Title: Proteome of human sonic hedgehog-activated medulloblastoma tumours (1 to 398 of 7181)

Surgically resected tumours from children with the sonic hedgehog (SHH) subtype of medulloblastoma, a malignant cerebellar brain tumour, were digested whole and profiled by data-independent acquisition. The set includes tumours with and without biallelic loss of ELP1, the scaffold subunit of the Elongator complex that modifies uridines at the tRNA wobble position to support efficient translation elongation. In affected children, ELP1 loss typically combines an inherited loss-of-function variant with somatic loss of chromosome 9q.

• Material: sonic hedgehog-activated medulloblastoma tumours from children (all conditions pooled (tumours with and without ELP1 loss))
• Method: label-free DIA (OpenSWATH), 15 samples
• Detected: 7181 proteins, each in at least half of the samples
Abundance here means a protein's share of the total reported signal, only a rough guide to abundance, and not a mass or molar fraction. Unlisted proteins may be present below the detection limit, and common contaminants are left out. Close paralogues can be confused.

Symbol	Description	Share (%)	Seen in
ACTB	Actin, cytoplasmic 1	1.5	15/15
GAPDH	Glyceraldehyde-3-phosphate dehydrogenase	1.4	15/15
TUBA1C	Tubulin alpha-1C chain	0.99	15/15
VIM	Vimentin	0.76	15/15
PKM	Pyruvate kinase PKM	0.65	15/15
HNRNPA2B1	Heterogeneous nuclear ribonucleoproteins A2/B1	0.65	15/15
H4C1	Histone H4	0.64	15/15
H2BC26	Histone H2B type 3-B	0.64	15/15
CSE1L	Exportin-2	0.61	15/15
ATP5F1B	ATP synthase F(1) complex subunit beta, mitochondrial	0.59	15/15
HNRNPK	Heterogeneous nuclear ribonucleoprotein K	0.59	15/15
TUBB	Tubulin beta chain	0.58	15/15
PPIA	Peptidyl-prolyl cis-trans isomerase A	0.58	15/15
MAP1B	Microtubule-associated protein 1B	0.57	15/15
HSPA8	Heat shock cognate 71 kDa protein	0.57	15/15
TPI1	Triosephosphate isomerase	0.47	15/15
ENO1	Alpha-enolase	0.47	15/15
COL6A3	Collagen alpha-3(VI) chain	0.46	15/15
HNRNPU	Heterogeneous nuclear ribonucleoprotein U	0.45	15/15
DPYSL2	Dihydropyrimidinase-related protein 2	0.43	15/15
HSPD1	60 kDa heat shock protein, mitochondrial	0.41	15/15
DYNC1H1	Cytoplasmic dynein 1 heavy chain 1	0.4	15/15
DPYSL3	Dihydropyrimidinase-related protein 3	0.4	15/15
PEBP1	Phosphatidylethanolamine-binding protein 1	0.38	15/15
ATP5F1A	ATP synthase F(1) complex subunit alpha, mitochondrial	0.35	15/15
UBA1	Ubiquitin-like modifier-activating enzyme 1	0.35	15/15
LDHB	L-lactate dehydrogenase B chain	0.34	15/15
TUBA1B	Tubulin alpha-1B chain	0.33	15/15
YWHAE	14-3-3 protein epsilon	0.32	15/15
TUBB2A	Tubulin beta-2A chain	0.32	15/15
COL1A1	Collagen alpha-1(I) chain	0.32	15/15
MIF	Macrophage migration inhibitory factor	0.31	15/15
VCP	Transitional endoplasmic reticulum ATPase	0.3	15/15
MDH2	Malate dehydrogenase, mitochondrial	0.3	15/15
HSP90AA1	Heat shock protein HSP 90-alpha	0.3	15/15
GSTP1	Glutathione S-transferase P	0.29	15/15
HSPA5	Endoplasmic reticulum chaperone BiP	0.29	15/15
FLNA	Filamin-A	0.29	15/15
PRKDC	DNA-dependent protein kinase catalytic subunit	0.28	15/15
PRDX2	Peroxiredoxin-2	0.28	15/15
PGK1	Phosphoglycerate kinase 1	0.28	15/15
NPM1	Nucleophosmin	0.28	15/15
STMN1	Stathmin	0.27	15/15
HNRNPA3	Heterogeneous nuclear ribonucleoprotein A3	0.27	15/15
YWHAZ	14-3-3 protein zeta/delta	0.27	15/15
TUBB6	Tubulin beta-6 chain	0.26	15/15
ACTG2	Actin, gamma-enteric smooth muscle	0.26	15/15
HSPA9	Stress-70 protein, mitochondrial	0.26	15/15
HBD	Hemoglobin subunit delta	0.26	15/15
HNRNPA1	Heterogeneous nuclear ribonucleoprotein A1	0.25	15/15
NCL	Nucleolin	0.25	15/15
EEF2	Elongation factor 2	0.25	15/15
SPTAN1	Spectrin alpha chain, non-erythrocytic 1	0.25	15/15
XRCC6	X-ray repair cross-complementing protein 6	0.24	15/15
HNRNPM	Heterogeneous nuclear ribonucleoprotein M	0.24	15/15
HSP90B1	Endoplasmin	0.24	15/15
PDIA3	Protein disulfide-isomerase A3	0.23	15/15
POTEE	POTE ankyrin domain family member E	0.22	15/15
TUBB3	Tubulin beta-3 chain	0.22	15/15
LMNB1	Lamin-B1	0.22	15/15
SPTBN1	Spectrin beta chain, non-erythrocytic 1	0.22	15/15
PRDX1	Peroxiredoxin-1	0.22	15/15
POTEJ	POTE ankyrin domain family member J	0.22	15/15
ANXA5	Annexin A5	0.21	15/15
ILF3	Interleukin enhancer-binding factor 3	0.21	15/15
CRMP1	Dihydropyrimidinase-related protein 1	0.21	15/15
PFN1	Profilin-1	0.21	15/15
DHX9	ATP-dependent RNA helicase A	0.21	15/15
NCAM1	Neural cell adhesion molecule 1	0.21	15/15
MATR3	Matrin-3	0.21	15/15
HBG2	Hemoglobin subunit gamma-2	0.21	15/15
MARCKS	Myristoylated alanine-rich C-kinase substrate	0.21	15/15
AHNAK	Neuroblast differentiation-associated protein AHNAK	0.21	15/15
SERPINA1	Alpha-1-antitrypsin	0.2	15/15
SFPQ	Splicing factor, proline- and glutamine-rich	0.2	15/15
P0DOX7	Immunoglobulin kappa light chain	0.19	15/15
GANAB	Neutral alpha-glucosidase AB	0.19	15/15
PARK7	Parkinson disease protein 7	0.19	15/15
CLTC	Clathrin heavy chain 1	0.19	15/15
TRIM28	Transcription intermediary factor 1-beta	0.19	15/15
C3	Complement C3	0.19	15/15
PARP1	Poly [ADP-ribose] polymerase 1	0.19	15/15
XRCC5	X-ray repair cross-complementing protein 5	0.19	15/15
CKB	Creatine kinase B-type	0.19	15/15
CALM2	Calmodulin-2	0.19	15/15
CFL1	Cofilin-1	0.19	15/15
FSCN1	Fascin	0.18	15/15
HNRNPC	Heterogeneous nuclear ribonucleoproteins C1/C2	0.18	15/15
HNRNPL	Heterogeneous nuclear ribonucleoprotein L	0.17	15/15
HSP90AB1	Heat shock protein HSP 90-beta	0.17	15/15
SRSF1	Serine/arginine-rich splicing factor 1	0.17	15/15
GDI1	Rab GDP dissociation inhibitor alpha	0.17	15/15
MYH10	Myosin-10	0.17	15/15
BASP1	Brain acid soluble protein 1	0.17	15/15
ENO2	Gamma-enolase	0.17	15/15
YWHAQ	14-3-3 protein theta	0.16	15/15
CALR	Calreticulin	0.16	15/15
NONO	Non-POU domain-containing octamer-binding protein	0.16	15/15
COL1A2	Collagen alpha-2(I) chain	0.16	15/15
HPX	Hemopexin	0.16	15/15
IGKC	Immunoglobulin kappa constant	0.16	15/15
ALDOA	Fructose-bisphosphate aldolase A	0.16	15/15
HSPE1	10 kDa heat shock protein, mitochondrial	0.16	15/15
PRDX5	Peroxiredoxin-5, mitochondrial	0.16	15/15
ANXA6	Annexin A6	0.16	15/15
RAN	GTP-binding nuclear protein Ran	0.15	15/15
TUBA8	Tubulin alpha-8 chain	0.14	15/15
NUMA1	Nuclear mitotic apparatus protein 1	0.14	15/15
TUBB4A	Tubulin beta-4A chain	0.14	15/15
1/sp		0.14	15/15
DBN1	Drebrin	0.14	15/15
MYH9	Myosin-9	0.14	15/15
HMGB3	High mobility group protein B3	0.14	15/15
HMGB1	High mobility group protein B1	0.14	15/15
HNRNPUL2	Heterogeneous nuclear ribonucleoprotein U-like protein 2	0.14	15/15
PRDX6	Peroxiredoxin-6	0.14	15/15
ILF2	Interleukin enhancer-binding factor 2	0.14	15/15
SOD1	Superoxide dismutase [Cu-Zn]	0.13	15/15
H2BC4	Histone H2B type 1-C/E/F/G/I	0.13	15/15
VDAC1	Non-selective voltage-gated ion channel VDAC1	0.13	15/15
CCT8	T-complex protein 1 subunit theta	0.13	15/15
CAND1	Cullin-associated NEDD8-dissociated protein 1	0.13	15/15
HNRNPD	Heterogeneous nuclear ribonucleoprotein D0	0.13	15/15
COL6A1	Collagen alpha-1(VI) chain	0.13	15/15
HNRNPR	Heterogeneous nuclear ribonucleoprotein R	0.12	15/15
DDX17	Probable ATP-dependent RNA helicase DDX17	0.12	15/15
PCBP1	Poly(rC)-binding protein 1	0.12	15/15
UCHL1	Ubiquitin carboxyl-terminal hydrolase isozyme L1	0.12	15/15
FUBP1	Far upstream element-binding protein 1	0.12	15/15
PPIB	Peptidyl-prolyl cis-trans isomerase B	0.12	15/15
FGB	Fibrinogen beta chain	0.12	15/15
PDIA6	Protein disulfide-isomerase A6	0.12	15/15
APEX1	DNA repair nuclease/redox regulator APEX1	0.12	15/15
TKT	Transketolase	0.12	15/15
PDLIM3	PDZ and LIM domain protein 3	0.12	15/15
CCT3	T-complex protein 1 subunit gamma	0.12	15/15
HMGB2	High mobility group protein B2	0.12	15/15
IDH2	Isocitrate dehydrogenase [NADP], mitochondrial	0.11	15/15
CCT2	T-complex protein 1 subunit beta	0.11	15/15
A2M	Alpha-2-macroglobulin	0.11	15/15
RACK1	Small ribosomal subunit protein RACK1	0.11	15/15
HSPA1B	Heat shock 70 kDa protein 1B	0.11	15/15
ACO2	Aconitate hydratase, mitochondrial	0.11	15/15
COL6A2	Collagen alpha-2(VI) chain	0.11	15/15
DDX39B	Spliceosome RNA helicase DDX39B	0.11	15/15
CANX	Calnexin	0.11	15/15
GPI	Glucose-6-phosphate isomerase	0.11	15/15
FASN	Fatty acid synthase	0.11	15/15
MDH1	Malate dehydrogenase, cytoplasmic	0.11	15/15
PTBP1	Polypyrimidine tract-binding protein 1	0.11	15/15
SNRNP200	U5 small nuclear ribonucleoprotein 200 kDa helicase	0.11	15/15
GFAP	Glial fibrillary acidic protein	0.11	15/15
FN1	Fibronectin	0.11	15/15
CTSD	Cathepsin D	0.11	15/15
TUFM	Elongation factor Tu, mitochondrial	0.1	15/15
LGALS1	Galectin-1	0.1	15/15
KHSRP	Far upstream element-binding protein 2	0.1	15/15
MTHFD1	C-1-tetrahydrofolate synthase, cytoplasmic	0.1	15/15
TLN1	Talin-1	0.1	15/15
HNRNPCL1	Heterogeneous nuclear ribonucleoprotein C-like 1	0.1	15/15
DDAH2	Putative hydrolase DDAH2	0.1	15/15
PGD	6-phosphogluconate dehydrogenase, decarboxylating	0.099	15/15
LMNB2	Lamin-B2	0.098	15/15
RCC2	Protein RCC2	0.098	15/15
SYNCRIP	Heterogeneous nuclear ribonucleoprotein Q	0.098	15/15
HNRNPH3	Heterogeneous nuclear ribonucleoprotein H3	0.097	15/15
PGM1	Phosphoglucomutase-1	0.097	15/15
P4HB	Protein disulfide-isomerase	0.096	15/15
FGG	Fibrinogen gamma chain	0.095	15/15
FLNC	Filamin-C	0.094	15/15
DDX1	ATP-dependent RNA helicase DDX1	0.094	15/15
HSPA4	Heat shock 70 kDa protein 4	0.093	15/15
NASP	Nuclear autoantigenic sperm protein	0.091	15/15
HSD17B10	3-hydroxyacyl-CoA dehydrogenase type-2	0.09	15/15
ACTN4	Alpha-actinin-4	0.09	15/15
RPLP2	Large ribosomal subunit protein P2	0.09	15/15
TCP1	T-complex protein 1 subunit alpha	0.089	15/15
HNRNPH1	Heterogeneous nuclear ribonucleoprotein H	0.088	15/15
KPNB1	Importin subunit beta-1	0.087	15/15
LAP3	Cytosol aminopeptidase	0.086	15/15
PCBP2	Poly(rC)-binding protein 2	0.086	15/15
U2AF2	Splicing factor U2AF 65 kDa subunit	0.084	15/15
GTF2I	General transcription factor II-I	0.084	15/15
CCT5	T-complex protein 1 subunit epsilon	0.083	15/15
PPA1	Inorganic pyrophosphatase	0.083	15/15
PSAP	Prosaposin	0.083	15/15
YWHAG	14-3-3 protein gamma	0.083	15/15
RPS3	Small ribosomal subunit protein uS3	0.082	15/15
CCT7	T-complex protein 1 subunit eta	0.081	15/15
ANXA1	Annexin A1	0.081	15/15
STIP1	Stress-induced-phosphoprotein 1	0.081	15/15
PHGDH	D-3-phosphoglycerate dehydrogenase	0.081	15/15
ACLY	ATP-citrate synthase	0.08	15/15
ENO3	Beta-enolase	0.079	15/15
PRDX3	Thioredoxin-dependent peroxide reductase, mitochondrial	0.079	15/15
VDAC2	Non-selective voltage-gated ion channel VDAC2	0.079	15/15
PHB1	Prohibitin 1	0.078	15/15
SETSIP	Protein SETSIP	0.078	15/15
RPN1	Dolichyl-diphosphooligosaccharide--protein glycosyltransferase subunit 1	0.077	15/15
RPSA	Small ribosomal subunit protein uS2	0.077	15/15
HADHA	Trifunctional enzyme subunit alpha, mitochondrial	0.076	15/15
USP5	Ubiquitin carboxyl-terminal hydrolase 5	0.075	15/15
MSN	Moesin	0.075	15/15
HSPG2	Basement membrane-specific heparan sulfate proteoglycan core protein	0.075	15/15
CCT4	T-complex protein 1 subunit delta	0.075	15/15
FLNB	Filamin-B	0.074	15/15
HNRNPA0	Heterogeneous nuclear ribonucleoprotein A0	0.074	15/15
SF3B3	Splicing factor 3B subunit 3	0.074	15/15
DHX15	ATP-dependent RNA helicase DHX15	0.074	15/15
PDIA4	Protein disulfide-isomerase A4	0.074	15/15
SSB	Lupus La protein	0.074	15/15
ORM1	Alpha-1-acid glycoprotein 1	0.072	15/15
H3-4	Histone H3.1t	0.072	15/15
RUVBL2	RuvB-like 2	0.072	15/15
PPP2R1A	Serine/threonine-protein phosphatase 2A 65 kDa regulatory subunit A alpha isoform	0.071	15/15
DBI	Acyl-CoA-binding protein	0.071	15/15
ATIC	Bifunctional purine biosynthesis protein ATIC	0.071	15/15
RTN1	Reticulon-1	0.07	15/15
ACTN1	Alpha-actinin-1	0.07	15/15
GDI2	Rab GDP dissociation inhibitor beta	0.07	15/15
SERPINH1	Serpin H1	0.069	15/15
DPYSL4	Dihydropyrimidinase-related protein 4	0.068	15/15
PGAM1	Phosphoglycerate mutase 1	0.068	15/15
SYNE2	Nesprin-2	0.068	15/15
LUM	Lumican	0.067	15/15
GSN	Gelsolin	0.067	15/15
FGA	Fibrinogen alpha chain	0.067	15/15
PRPF8	Pre-mRNA-processing-splicing factor 8	0.067	15/15
HP	Haptoglobin	0.066	15/15
MAP2	Microtubule-associated protein 2	0.066	15/15
LMNA	Prelamin-A/C	0.066	15/15
FUS	RNA-binding protein FUS	0.066	15/15
BCL7B	B-cell CLL/lymphoma 7 protein family member B	0.065	15/15
PAICS	Bifunctional phosphoribosylaminoimidazole carboxylase/phosphoribosylaminoimidazole succinocarboxamide synthetase	0.065	15/15
CA1	Carbonic anhydrase 1	0.065	15/15
PSIP1	PC4 and SFRS1-interacting protein	0.065	15/15
EFTUD2	116 kDa U5 small nuclear ribonucleoprotein component	0.065	15/15
SF3B1	Splicing factor 3B subunit 1	0.065	15/15
H1-3	Histone H1.3	0.064	15/15
ESD	S-formylglutathione hydrolase	0.064	15/15
XPO1	Exportin-1	0.064	15/15
RTN4	Reticulon-4	0.064	15/15
H1-5	Histone H1.5	0.064	15/15
CCT6A	T-complex protein 1 subunit zeta	0.063	15/15
EEF1G	Elongation factor 1-gamma	0.063	15/15
ACAT1	Acetyl-CoA acetyltransferase, mitochondrial	0.063	15/15
ACAA2	3-ketoacyl-CoA thiolase, mitochondrial	0.062	15/15
LDHA	L-lactate dehydrogenase A chain	0.062	15/15
LRPPRC	Leucine-rich PPR motif-containing protein, mitochondrial	0.062	15/15
GLO1	Lactoylglutathione lyase	0.062	15/15
DDB1	DNA damage-binding protein 1	0.061	15/15
VAT1	Synaptic vesicle membrane protein VAT-1 homolog	0.061	15/15
RUVBL1	RuvB-like 1	0.061	15/15
PLEC	Plectin	0.061	15/15
ALDH7A1	Alpha-aminoadipic semialdehyde dehydrogenase	0.06	15/15
MCM7	DNA replication licensing factor MCM7	0.06	15/15
DPYSL5	Dihydropyrimidinase-related protein 5	0.06	15/15
SEPTIN7	Septin-7	0.059	15/15
LAMA2	Laminin subunit alpha-2	0.059	15/15
FBN1	Fibrillin-1	0.059	15/15
SRSF3	Serine/arginine-rich splicing factor 3	0.059	15/15
HYOU1	Hypoxia up-regulated protein 1	0.058	15/15
SRSF7	Serine/arginine-rich splicing factor 7	0.058	15/15
HDGF	Hepatoma-derived growth factor	0.057	15/15
PAFAH1B3	Platelet-activating factor acetylhydrolase IB subunit alpha1	0.057	15/15
PUF60	Poly(U)-binding-splicing factor PUF60	0.057	15/15
STMN2	Stathmin-2	0.057	15/15
PGLS	6-phosphogluconolactonase	0.057	15/15
HUWE1	E3 ubiquitin-protein ligase HUWE1	0.057	15/15
CLTCL1	Clathrin heavy chain 2	0.056	15/15
RPLP1	Large ribosomal subunit protein P1	0.056	15/15
AHCY	Adenosylhomocysteinase	0.056	15/15
CS	Citrate synthase, mitochondrial	0.056	15/15
KHDRBS1	KH domain-containing, RNA-binding, signal transduction-associated protein 1	0.056	15/15
HNRNPDL	Heterogeneous nuclear ribonucleoprotein D-like	0.055	15/15
SLC25A3	Solute carrier family 25 member 3	0.055	15/15
TALDO1	Transaldolase	0.055	15/15
SEPTIN2	Septin-2	0.055	15/15
PRPF19	Pre-mRNA-processing factor 19	0.055	15/15
TRA2B	Transformer-2 protein homolog beta	0.054	15/15
RBP1	Retinol-binding protein 1	0.054	15/15
CRIP2	Cysteine-rich protein 2	0.054	15/15
CAPZB	F-actin-capping protein subunit beta	0.053	15/15
CAP1	Adenylyl cyclase-associated protein 1	0.053	15/15
VDAC3	Non-selective voltage-gated ion channel VDAC3	0.053	15/15
MCM3	DNA replication licensing factor MCM3	0.053	15/15
MCM6	DNA replication licensing factor MCM6	0.053	15/15
ADH5	Alcohol dehydrogenase class-3	0.053	15/15
SND1	Staphylococcal nuclease domain-containing protein 1	0.053	15/15
RAB7A	Ras-related protein Rab-7a	0.053	15/15
PHB2	Prohibitin-2	0.053	15/15
OGN	Mimecan	0.052	14/15
LAMC1	Laminin subunit gamma-1	0.052	15/15
MAP4	Microtubule-associated protein 4	0.052	15/15
ANXA2P2	Putative annexin A2-like protein	0.052	15/15
CKAP4	Cytoskeleton-associated protein 4	0.052	15/15
UQCRC2	Cytochrome b-c1 complex subunit 2, mitochondrial	0.052	15/15
PTMA	Prothymosin alpha	0.052	15/15
CP	Ceruloplasmin	0.052	15/15
SRP9	Signal recognition particle 9 kDa protein	0.052	15/15
VCL	Vinculin	0.051	15/15
NNT	NAD(P) transhydrogenase, mitochondrial	0.051	15/15
RTCB	RNA-splicing ligase RtcB homolog	0.051	15/15
HSP90AA5P	Putative heat shock protein HSP 90-alpha A5	0.051	15/15
CCAR2	Cell cycle and apoptosis regulator protein 2	0.051	15/15
PRKCSH	Glucosidase 2 subunit beta	0.051	15/15
TP53BP1	TP53-binding protein 1	0.051	15/15
AARS1	Alanine--tRNA ligase, cytoplasmic	0.05	15/15
UQCRC1	Cytochrome b-c1 complex subunit 1, mitochondrial	0.05	15/15
MCM4	DNA replication licensing factor MCM4	0.05	15/15
OPLAH	5-oxoprolinase	0.05	15/15
FKBP4	Peptidyl-prolyl cis-trans isomerase FKBP4	0.05	15/15
IPO5	Importin-5	0.05	15/15
VARS1	Valine--tRNA ligase	0.05	15/15
AKR1B1	Aldo-keto reductase family 1 member B1	0.05	15/15
CNDP2	Cytosolic non-specific dipeptidase	0.05	15/15
RBBP4	Histone-binding protein RBBP4	0.05	15/15
TXN	Thioredoxin	0.049	15/15
PA2G4	Proliferation-associated protein 2G4	0.049	15/15
EPRS1	Bifunctional glutamate/proline--tRNA ligase	0.049	15/15
UBC	Polyubiquitin-C	0.049	15/15
HADHB	Trifunctional enzyme subunit beta, mitochondrial	0.048	15/15
TARDBP	TAR DNA-binding protein 43	0.048	15/15
ACTR3	Actin-related protein 3	0.048	15/15
SMC3	Structural maintenance of chromosomes protein 3	0.048	15/15
IDH1	Isocitrate dehydrogenase [NADP] cytoplasmic	0.048	15/15
SF3A1	Splicing factor 3A subunit 1	0.047	15/15
CDC42	Cell division control protein 42 homolog	0.047	15/15
NT5C2	Cytosolic purine 5'-nucleotidase	0.047	15/15
IGHG2	Immunoglobulin heavy constant gamma 2	0.047	15/15
SF3B2	Splicing factor 3B subunit 2	0.047	15/15
PPP2CB	Serine/threonine-protein phosphatase 2A catalytic subunit beta isoform	0.047	15/15
SUPT16H	FACT complex subunit SPT16	0.047	15/15
HNRNPUL1	Heterogeneous nuclear ribonucleoprotein U-like protein 1	0.047	15/15
UBA2	SUMO-activating enzyme subunit 2	0.046	15/15
WDR1	WD repeat-containing protein 1	0.046	15/15
EZR	Ezrin	0.046	15/15
GLOD4	Glyoxalase domain-containing protein 4	0.046	15/15
PTGES3	Prostaglandin E synthase 3	0.046	15/15
MCM2	DNA replication licensing factor MCM2	0.045	15/15
LAMB2	Laminin subunit beta-2	0.045	15/15
ARF3	ADP-ribosylation factor 3	0.045	15/15
HNRNPF	Heterogeneous nuclear ribonucleoprotein F	0.044	15/15
UBE2N	Ubiquitin-conjugating enzyme E2 N	0.044	15/15
PSMD2	26S proteasome non-ATPase regulatory subunit 2	0.044	15/15
AKR1A1	Aldo-keto reductase family 1 member A1	0.044	15/15
GMPS	GMP synthase [glutamine-hydrolyzing]	0.044	15/15
CAD	Multifunctional protein CAD	0.044	15/15
NPEPPS	Puromycin-sensitive aminopeptidase	0.044	15/15
COPA	Coatomer subunit alpha	0.044	15/15
HMGB1P1	High mobility group protein B1-like 1	0.044	15/15
RNH1	Ribonuclease inhibitor	0.044	15/15
GOT2	Aspartate aminotransferase, mitochondrial	0.044	15/15
HNRNPAB	Heterogeneous nuclear ribonucleoprotein A/B	0.043	15/15
TOP2B	DNA topoisomerase 2-beta	0.043	15/15
ATP5PD	ATP synthase peripheral stalk subunit d, mitochondrial	0.043	15/15
ATP6V1A	V-type proton ATPase catalytic subunit A	0.043	15/15
HPR	Haptoglobin-related protein	0.043	15/15
NIPSNAP1	Protein NipSnap homolog 1	0.042	15/15
DDX5	Probable ATP-dependent RNA helicase DDX5	0.042	15/15
PDHB	Pyruvate dehydrogenase E1 component subunit beta, mitochondrial	0.042	15/15
NAP1L1	Nucleosome assembly protein 1-like 1	0.042	15/15
RPL12	Large ribosomal subunit protein uL11	0.042	15/15
DCTN2	Dynactin subunit 2	0.042	15/15
YWHAB	14-3-3 protein beta/alpha	0.042	15/15
ARHGDIA	Rho GDP-dissociation inhibitor 1	0.042	15/15
NUTF2	Nuclear transport factor 2	0.042	15/15
SSRP1	FACT complex subunit SSRP1	0.041	15/15
HADH	Hydroxyacyl-coenzyme A dehydrogenase, mitochondrial	0.041	15/15
RANBP1	Ran-specific GTPase-activating protein	0.041	15/15
YBX1	Y-box-binding protein 1	0.041	15/15
DARS1	Aspartate--tRNA ligase, cytoplasmic	0.041	15/15
COL3A1	Collagen alpha-1(III) chain	0.041	15/15
PFAS	Phosphoribosylformylglycinamidine synthase	0.041	15/15
TRIM4	E3 ubiquitin-protein ligase TRIM4	0.04	15/15
SMC1A	Structural maintenance of chromosomes protein 1A	0.04	15/15
PSMC3	26S proteasome regulatory subunit 6A	0.04	15/15
TAGLN2	Transgelin-2	0.04	15/15
ACTR2	Actin-related protein 2	0.04	15/15
IMMT	MICOS complex subunit MIC60	0.04	15/15
SF1	Splicing factor 1	0.04	15/15
MCM5	DNA replication licensing factor MCM5	0.04	15/15
GCN1	Stalled ribosome sensor GCN1	0.04	15/15
LTA4H	Leukotriene A-4 hydrolase	0.039	15/15
C4B	Complement C4-B	0.039	15/15
CYB5R3	NADH-cytochrome b5 reductase 3	0.039	15/15
LRP1	Prolow-density lipoprotein receptor-related protein 1	0.039	15/15
EIF4A3	Eukaryotic initiation factor 4A-III	0.039	15/15
APOH	Beta-2-glycoprotein 1	0.039	15/15
GNAS	Guanine nucleotide-binding protein G(s) subunit alpha isoforms XLas	0.039	15/15
ALDH1A3	Retinaldehyde dehydrogenase 3	0.039	15/15
GAP43	Neuromodulin	0.039	15/15
ATP5PO	ATP synthase peripheral stalk subunit OSCP, mitochondrial	0.039	15/15
VTN	Vitronectin	0.039	15/15
FABP5	Fatty acid-binding protein 5	0.038	15/15
PFN2	Profilin-2	0.038	15/15
DCN	Decorin	0.038	15/15
NAPA	Alpha-soluble NSF attachment protein	0.038	15/15

Albumin, both haemoglobin chains, serotransferrin, apolipoprotein A-I and immunoglobulin gamma rank near the top, reflecting blood retained in the resected tissue. Proteins of developing neurons such as MAP1B, stathmin and the collapsin response mediators DPYSL2 and DPYSL3 are prominent, in keeping with a tumour arising from immature cerebellar neuronal precursors. Collagens VI and I point to a stromal or vascular contribution.